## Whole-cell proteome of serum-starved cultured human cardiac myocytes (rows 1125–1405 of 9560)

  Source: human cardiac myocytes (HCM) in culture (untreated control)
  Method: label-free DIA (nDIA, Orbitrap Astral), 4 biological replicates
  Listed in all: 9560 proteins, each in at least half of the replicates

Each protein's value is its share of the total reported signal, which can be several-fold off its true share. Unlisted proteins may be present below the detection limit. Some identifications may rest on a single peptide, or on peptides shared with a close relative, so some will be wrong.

  Persulfide dioxygenase ETHE1, mitochondrial (ETHE1): 140 ppm
  BOS complex subunit NOMO2 (NOMO2): 140 ppm
  Probable ATP-dependent RNA helicase DDX6 (DDX6): 140 ppm
  Methylosome protein WDR77 (WDR77): 140 ppm
  Eukaryotic translation initiation factor 2 subunit 2 (EIF2S2): 140 ppm
  Poly(U)-binding-splicing factor PUF60 (PUF60): 140 ppm
  Signal peptidase complex subunit 2 (SPCS2): 140 ppm
  Calpastatin (CAST): 140 ppm
  NADH dehydrogenase [ubiquinone] iron-sulfur protein 5 (NDUFS5): 140 ppm
  Tropomodulin-3 (TMOD3): 140 ppm
  182 kDa tankyrase-1-binding protein (TNKS1BP1): 140 ppm
  Eukaryotic peptide chain release factor GTP-binding subunit ERF3A (GSPT1): 140 ppm
  Clathrin light chain B (CLTB): 140 ppm
  Multiple coagulation factor deficiency protein 2 (MCFD2): 140 ppm
  Protein FAM98A (FAM98A): 140 ppm
  26S proteasome non-ATPase regulatory subunit 13 (PSMD13): 140 ppm
  DNA replication licensing factor MCM2 (MCM2): 140 ppm
  Cytochrome b-c1 complex subunit 9 (UQCR10): 140 ppm
  Aldo-keto reductase family 1 member A1 (AKR1A1): 140 ppm
  GDP-L-fucose synthase (GFUS): 140 ppm
  EH domain-containing protein 2 (EHD2): 140 ppm
  Splicing factor 1 (SF1): 130 ppm
  Pyrin and HIN domain-containing protein 1 (PYHIN1): 130 ppm
  ABC-type organic anion transporter ABCA8 (ABCA8): 130 ppm
  Catenin delta-1 (CTNND1): 130 ppm
  PDZ and LIM domain protein 7 (PDLIM7): 130 ppm
  Heterogeneous nuclear ribonucleoprotein U-like protein 2 (HNRNPUL2): 130 ppm
  Integrin alpha-3 (ITGA3): 130 ppm
  Cytoplasmic FMR1-interacting protein 2 (CYFIP2): 130 ppm
  Succinate dehydrogenase [ubiquinone] flavoprotein subunit, mitochondrial (SDHA): 130 ppm
  Dipeptidyl peptidase 2 (DPP7): 130 ppm
  Programmed cell death protein 10 (PDCD10): 130 ppm
  Alpha-soluble NSF attachment protein (NAPA): 130 ppm
  Importin subunit alpha-1 (KPNA2): 130 ppm
  Apoptosis inhibitor 5 (API5): 130 ppm
  Integrin alpha-V (ITGAV): 130 ppm
  Catalase (CAT): 130 ppm
  Oxygen-dependent coproporphyrinogen-III oxidase, mitochondrial (CPOX): 130 ppm
  Cold-inducible RNA-binding protein (CIRBP): 130 ppm
  Programmed cell death protein 6 (PDCD6): 130 ppm
  Insulin-degrading enzyme (IDE): 130 ppm
  EMILIN-1 (EMILIN1): 130 ppm
  Serine/threonine-protein kinase 24 (STK24): 130 ppm
  Upstream stimulatory factor 1 (USF1): 130 ppm
  MICOS complex subunit MIC19 (CHCHD3): 130 ppm
  Acyl-coenzyme A thioesterase 13 (ACOT13): 130 ppm
  cAMP-dependent protein kinase type II-alpha regulatory subunit (PRKAR2A): 130 ppm
  Syntaxin-12 (STX12): 130 ppm
  5'-3' exoribonuclease 2 (XRN2): 130 ppm
  Transformer-2 protein homolog beta (TRA2B): 130 ppm
  U2 snRNP-associated SURP motif-containing protein (U2SURP): 130 ppm
  NEDD4-binding protein 1 (N4BP1): 130 ppm
  Very-long-chain enoyl-CoA reductase (TECR): 130 ppm
  Proteasomal ubiquitin receptor ADRM1 (ADRM1): 130 ppm
  RNA-binding protein 25 (RBM25): 130 ppm
  Heterogeneous nuclear ribonucleoprotein U-like protein 1 (HNRNPUL1): 130 ppm
  DnaJ homolog subfamily A member 1 (DNAJA1): 130 ppm
  Succinate dehydrogenase [ubiquinone] iron-sulfur subunit, mitochondrial (SDHB): 130 ppm
  COP9 signalosome complex subunit 6 (COPS6): 130 ppm
  Ras-related protein Rab-13 (RAB13): 130 ppm
  Four and a half LIM domains protein 2 (FHL2): 130 ppm
  cAMP-dependent protein kinase catalytic subunit beta (PRKACB): 130 ppm
  RNA-binding protein 14 (RBM14): 130 ppm
  Glutamine--fructose-6-phosphate aminotransferase [isomerizing] 2 (GFPT2): 130 ppm
  PC4 and SFRS1-interacting protein (PSIP1): 130 ppm
  Stomatin (STOM): 130 ppm
  Protein AHNAK2 (AHNAK2): 130 ppm
  Stalled ribosome sensor GCN1 (GCN1): 130 ppm
  Putative protein-lysine deacylase ABHD14B (ABHD14B): 130 ppm
  Pre-mRNA-processing-splicing factor 8 (PRPF8): 130 ppm
  NACHT, LRR and PYD domains-containing protein 13 (NLRP13): 130 ppm
  Thyroid hormone receptor-associated protein 3 (THRAP3): 130 ppm
  Dolichyl-diphosphooligosaccharide--protein glycosyltransferase subunit STT3B (STT3B): 130 ppm
  Gamma-interferon-inducible protein 16 (IFI16): 130 ppm
  Proteasome inhibitor PI31 subunit (PSMF1): 130 ppm
  Stomatin-like protein 2, mitochondrial (STOML2): 130 ppm
  Paraspeckle component 1 (PSPC1): 130 ppm
  Guanine nucleotide-binding protein G(s) subunit alpha isoforms XLas (GNAS): 130 ppm
  Sterol-4-alpha-carboxylate 3-dehydrogenase, decarboxylating (NSDHL): 130 ppm
  Prostaglandin reductase 1 (PTGR1): 130 ppm
  General transcription factor II-I (GTF2I): 130 ppm
  Pre-mRNA-processing factor 19 (PRPF19): 130 ppm
  NADH dehydrogenase [ubiquinone] 1 alpha subcomplex subunit 13 (NDUFA13): 130 ppm
  Apoptosis regulator BAX (BAX): 130 ppm
  Leucine-rich repeat-containing protein 47 (LRRC47): 130 ppm
  26S proteasome non-ATPase regulatory subunit 12 (PSMD12): 130 ppm
  Neudesin (NENF): 130 ppm
  Transmembrane 9 superfamily member 3 (TM9SF3): 130 ppm
  Protein flightless-1 homolog (FLII): 130 ppm
  Serine/arginine-rich splicing factor 10 (SRSF10): 130 ppm
  Mitochondrial import receptor subunit TOM22 homolog (TOMM22): 130 ppm
  Cell cycle and apoptosis regulator protein 2 (CCAR2): 130 ppm
  Threonine--tRNA ligase 2, cytoplasmic (TARS3): 130 ppm
  Signal recognition particle subunit SRP68 (SRP68): 130 ppm
  Small glutamine-rich tetratricopeptide repeat-containing protein alpha (SGTA): 130 ppm
  DnaJ homolog subfamily C member 10 (DNAJC10): 120 ppm
  Xaa-Pro aminopeptidase 1 (XPNPEP1): 120 ppm
  Dihydropteridine reductase (QDPR): 120 ppm
  Nck-associated protein 1 (NCKAP1): 120 ppm
  Mitochondrial import receptor subunit TOM40 homolog (TOMM40): 120 ppm
  Chloride intracellular channel protein 5 (CLIC5): 120 ppm
  Tyrosine-protein phosphatase non-receptor type 1 (PTPN1): 120 ppm
  Twinfilin-1 (TWF1): 120 ppm
  Dynamin-3 (DNM3): 120 ppm
  Pyridoxal kinase (PDXK): 120 ppm
  Cytoplasmic dynein 1 light intermediate chain 1 (DYNC1LI1): 120 ppm
  Caveolae-associated protein 2 (CAVIN2): 120 ppm
  Protein SEC13 homolog (SEC13): 120 ppm
  Protein phosphatase 1 regulatory subunit 14B (PPP1R14B): 120 ppm
  Ubiquitin-like modifier-activating enzyme 6 (UBA6): 120 ppm
  Calcineurin subunit B type 1 (PPP3R1): 120 ppm
  Interferon-inducible double-stranded RNA-dependent protein kinase activator A (PRKRA): 120 ppm
  Serine/threonine-protein phosphatase 2B catalytic subunit beta isoform (PPP3CB): 120 ppm
  Glycylpeptide N-tetradecanoyltransferase 1 (NMT1): 120 ppm
  Ribonucleoside-diphosphate reductase large subunit (RRM1): 120 ppm
  AP-1 complex subunit mu-1 (AP1M1): 120 ppm
  Leukocyte surface antigen CD47 (CD47): 120 ppm
  Alpha-2-macroglobulin receptor-associated protein (LRPAP1): 120 ppm
  Glutaminase kidney isoform, mitochondrial (GLS): 120 ppm
  Polyribonucleotide nucleotidyltransferase 1, mitochondrial (PNPT1): 120 ppm
  Hepatocyte growth factor-regulated tyrosine kinase substrate (HGS): 120 ppm
  Nardilysin (NRDC): 120 ppm
  Microtubule-associated protein 1 light chain 3 beta 2 (MAP1LC3B2/MAP1LC3B): 120 ppm
  Proteolipid protein 2 (PLP2): 120 ppm
  Serine protease HTRA1 (HTRA1): 120 ppm
  DNA replication licensing factor MCM4 (MCM4): 120 ppm
  FACT complex subunit SPT16 (SUPT16H): 120 ppm
  Mitochondrial adenyl nucleotide antiporter SLC25A24 (SLC25A24): 120 ppm
  Tetraspanin-13 (TSPAN13): 120 ppm
  Delta(3,5)-Delta(2,4)-dienoyl-CoA isomerase, mitochondrial (ECH1): 120 ppm
  BAG family molecular chaperone regulator 2 (BAG2): 120 ppm
  Sorting nexin-6 (SNX6): 120 ppm
  Plasminogen activator inhibitor 1 (SERPINE1): 120 ppm
  AP-3 complex subunit mu-1 (AP3M1): 120 ppm
  Glutathione hydrolase 5 proenzyme (GGT5): 120 ppm
  Twinfilin-2 (TWF2): 120 ppm
  Methanethiol oxidase (SELENBP1): 120 ppm
  Protein phosphatase methylesterase 1 (PPME1): 120 ppm
  Vacuolar protein sorting-associated protein 29 (VPS29): 120 ppm
  Protein CDV3 homolog (CDV3): 120 ppm
  Serine/threonine-protein kinase PAK 2 (PAK2): 120 ppm
  Neutral cholesterol ester hydrolase 1 (NCEH1): 120 ppm
  AH receptor-interacting protein (AIP): 120 ppm
  Transmembrane protein 65 (TMEM65): 120 ppm
  Protein phosphatase 1 regulatory subunit 12A (PPP1R12A): 120 ppm
  Isopentenyl-diphosphate Delta-isomerase 1 (IDI1): 120 ppm
  DNA replication licensing factor MCM3 (MCM3): 120 ppm
  Transcription factor BTF3 (BTF3): 120 ppm
  Protein kinase C and casein kinase substrate in neurons protein 2 (PACSIN2): 120 ppm
  COP9 signalosome complex subunit 2 (COPS2): 120 ppm
  Cilia- and flagella-associated protein 58 (CFAP58): 120 ppm, seen in 3 of 4
  Breast cancer type 2 susceptibility protein (BRCA2): 120 ppm
  Putative peptidyl-tRNA hydrolase PTRHD1 (PTRHD1): 120 ppm
  Polypeptide N-acetylgalactosaminyltransferase 2 (GALNT2): 120 ppm
  Sorbitol dehydrogenase (SORD): 120 ppm
  Coatomer subunit gamma-2 (COPG2): 120 ppm
  Protein transport protein Sec24C (SEC24C): 120 ppm
  Cold shock domain-containing protein E1 (CSDE1): 120 ppm
  NAD(P)H-hydrate epimerase (NAXE): 120 ppm
  Inosine triphosphate pyrophosphatase (ITPA): 120 ppm
  Ras-related protein Ral-A (RALA): 120 ppm
  Sorting nexin-5 (SNX5): 120 ppm
  Protein NOXP20 (FAM114A1): 120 ppm
  Inositol monophosphatase 1 (IMPA1): 120 ppm
  Phosphatidylinositol transfer protein beta isoform (PITPNB): 120 ppm
  NADH dehydrogenase [ubiquinone] 1 alpha subcomplex subunit 5 (NDUFA5): 120 ppm
  COP9 signalosome complex subunit 4 (COPS4): 120 ppm
  Calcium load-activated calcium channel (TMCO1): 120 ppm
  Guanine nucleotide exchange factor MSS4 (RABIF): 120 ppm
  Bcl-2-associated transcription factor 1 (BCLAF1): 120 ppm
  2',3'-cyclic-nucleotide 3'-phosphodiesterase (CNP): 120 ppm
  Phosphoserine phosphatase (PSPH): 120 ppm
  Aspartate aminotransferase, cytoplasmic (GOT1): 120 ppm
  Poly [ADP-ribose] polymerase 1 (PARP1): 120 ppm
  Myb-binding protein 1A (MYBBP1A): 120 ppm
  Procathepsin L (CTSL): 120 ppm
  Golgi reassembly-stacking protein 2 (GORASP2): 110 ppm
  Aflatoxin B1 aldehyde reductase member 2 (AKR7A2): 110 ppm
  AP-2 complex subunit sigma (AP2S1): 110 ppm
  Derlin-1 (DERL1): 110 ppm
  DNA topoisomerase 2-beta (TOP2B): 110 ppm
  Cullin-4A (CUL4A): 110 ppm
  C-terminal-binding protein 1 (CTBP1): 110 ppm
  Ras-related protein Rab-35 (RAB35): 110 ppm
  Histone H1.10 (H1-10): 110 ppm
  Sorting nexin-2 (SNX2): 110 ppm
  Guanine nucleotide-binding protein-like 3 (GNL3): 110 ppm
  Cartilage-associated protein (CRTAP): 110 ppm
  ER membrane protein complex subunit 1 (EMC1): 110 ppm
  Endoplasmic reticulum junction formation protein lunapark (LNPK): 110 ppm
  Sec1 family domain-containing protein 1 (SCFD1): 110 ppm
  Protein PBDC1 (PBDC1): 110 ppm
  UBX domain-containing protein 1 (UBXN1): 110 ppm
  ATP synthase F(1) complex subunit epsilon, mitochondrial (ATP5F1E/ATP5F1EP2): 110 ppm
  Ribosomal protein eL42-like (RPL36AL): 110 ppm
  Serpin B8 (SERPINB8): 110 ppm
  U6 snRNA-associated Sm-like protein LSm2 (LSM2): 110 ppm
  NADH dehydrogenase [ubiquinone] 1 beta subcomplex subunit 10 (NDUFB10): 110 ppm
  FAS-associated factor 2 (FAF2): 110 ppm
  Constitutive coactivator of PPAR-gamma-like protein 1 (FAM120A): 110 ppm
  Regulator of microtubule dynamics protein 1 (RMDN1): 110 ppm
  AP-3 complex subunit delta-1 (AP3D1): 110 ppm
  NADH-ubiquinone oxidoreductase 75 kDa subunit, mitochondrial (NDUFS1): 110 ppm
  Alpha-crystallin B chain (CRYAB): 110 ppm
  Ragulator complex protein LAMTOR3 (LAMTOR3): 110 ppm
  Dehydrogenase/reductase SDR family member 7 (DHRS7): 110 ppm
  28S rRNA (cytosine(4447)-C(5))-methyltransferase (NOP2): 110 ppm
  Bifunctional methylenetetrahydrofolate dehydrogenase/cyclohydrolase, mitochondrial (MTHFD2): 110 ppm
  Ras-related protein Rab-3D (RAB3D): 110 ppm
  Ras-related protein Ral-B (RALB): 110 ppm
  Casein kinase II subunit beta (CSNK2B): 110 ppm
  EGF-like repeat and discoidin I-like domain-containing protein 3 (EDIL3): 110 ppm
  Beta-hexosaminidase subunit alpha (HEXA): 110 ppm
  Vitamin K epoxide reductase complex subunit 1-like protein 1 (VKORC1L1): 110 ppm
  Splicing factor 3A subunit 1 (SF3A1): 110 ppm
  Serrate RNA effector molecule homolog (SRRT): 110 ppm
  Torsin-1A-interacting protein 1 (TOR1AIP1): 110 ppm
  Golgi resident protein GCP60 (ACBD3): 110 ppm
  SPARC (SPARC): 110 ppm
  Replication protein A 70 kDa DNA-binding subunit (RPA1): 110 ppm
  NADH dehydrogenase [ubiquinone] 1 alpha subcomplex subunit 9, mitochondrial (NDUFA9): 110 ppm
  Carboxymethylenebutenolidase homolog (CMBL): 110 ppm
  Uridine 5'-monophosphate synthase (UMPS): 110 ppm
  Extended synaptotagmin-2 (ESYT2): 110 ppm
  RNA-binding protein with multiple splicing (RBPMS): 110 ppm
  High mobility group protein B3 (HMGB3): 110 ppm
  Protein FAM98B (FAM98B): 110 ppm
  ATP-dependent DNA helicase Q1 (RECQL): 110 ppm
  Prefoldin subunit 1 (PFDN1): 110 ppm
  Arf-GAP domain and FG repeat-containing protein 1 (AGFG1): 110 ppm
  Cytotoxic granule associated RNA binding protein TIA1 (TIA1): 110 ppm
  Ferritin heavy chain (FTH1): 110 ppm
  Cyclin-dependent kinase 1 (CDK1): 110 ppm
  Gamma-soluble NSF attachment protein (NAPG): 110 ppm
  Ribosome biogenesis protein BRX1 homolog (BRIX1): 110 ppm
  ATP synthase F(0) complex subunit j, mitochondrial (ATP5MJ): 110 ppm
  DnaJ homolog subfamily C member 3 (DNAJC3): 110 ppm
  NADH dehydrogenase [ubiquinone] 1 alpha subcomplex subunit 10, mitochondrial (NDUFA10): 110 ppm
  Prolyl 3-hydroxylase 1 (P3H1): 110 ppm
  Endothelial protein C receptor (PROCR): 110 ppm
  V-type proton ATPase subunit F (ATP6V1F): 110 ppm
  Pyrroline-5-carboxylate reductase 1, mitochondrial (PYCR1): 110 ppm
  Glia maturation factor beta (GMFB): 110 ppm
  DNA replication licensing factor MCM6 (MCM6): 110 ppm
  Ubiquitin-like-conjugating enzyme ATG3 (ATG3): 110 ppm
  Keratin, type II cytoskeletal 1 (KRT1): 110 ppm
  OCIA domain-containing protein 1 (OCIAD1): 110 ppm
  Nucleoplasmin-3 (NPM3): 110 ppm
  H/ACA ribonucleoprotein complex subunit DKC1 (DKC1): 110 ppm
  LIM domain and actin-binding protein 1 (LIMA1): 110 ppm
  Profilin-3 (PFN3): 110 ppm
  Vacuolar protein sorting-associated protein VTA1 homolog (VTA1): 110 ppm
  V-type proton ATPase subunit C 1 (ATP6V1C1): 110 ppm
  Fumarylacetoacetase (FAH): 110 ppm
  ADP-ribosylation factor 5 (ARF5): 110 ppm
  Retinol dehydrogenase 11 (RDH11): 110 ppm
  NAD(P) transhydrogenase, mitochondrial (NNT): 110 ppm
  Galactokinase (GALK1): 110 ppm
  Isoleucine--tRNA ligase, mitochondrial (IARS2): 110 ppm
  Histone-arginine methyltransferase CARM1 (CARM1): 110 ppm
  Putative small nuclear ribonucleoprotein G-like protein 15 (SNRPGP15): 110 ppm
  Serine/threonine-protein phosphatase PGAM5, mitochondrial (PGAM5): 110 ppm
  Gamma-adducin (ADD3): 110 ppm
  Putative RNA-binding protein Luc7-like 2 (LUC7L2): 110 ppm
  Glycogen phosphorylase, liver form (PYGL): 110 ppm
  Dynactin subunit 1 (DCTN1): 110 ppm
  CTP synthase 1 (CTPS1): 110 ppm
  mRNA turnover protein 4 homolog (MRTO4): 110 ppm
  RNA cytidine acetyltransferase (NAT10): 100 ppm
  DnaJ homolog subfamily C member 9 (DNAJC9): 100 ppm
  S-methyl-5'-thioadenosine phosphorylase (MTAP): 100 ppm
  Histone-binding protein RBBP7 (RBBP7): 100 ppm
  Ubiquitin-conjugating enzyme E2 variant 2 (UBE2V2): 100 ppm
  Golgi-resident adenosine 3',5'-bisphosphate 3'-phosphatase (BPNT2): 100 ppm
  DNA-directed RNA polymerases I, II, and III subunit RPABC5 (POLR2L): 100 ppm
  Synaptobrevin homolog YKT6 (YKT6): 100 ppm
  Pre-mRNA-processing factor 6 (PRPF6): 100 ppm
  Insulin-like growth factor 2 mRNA-binding protein 2 (IGF2BP2): 100 ppm
  Dolichyl-diphosphooligosaccharide--protein glycosyltransferase subunit MAGT1 (MAGT1): 100 ppm
  BAG family molecular chaperone regulator 3 (BAG3): 100 ppm
  Nuclear pore complex protein Nup107 (NUP107): 100 ppm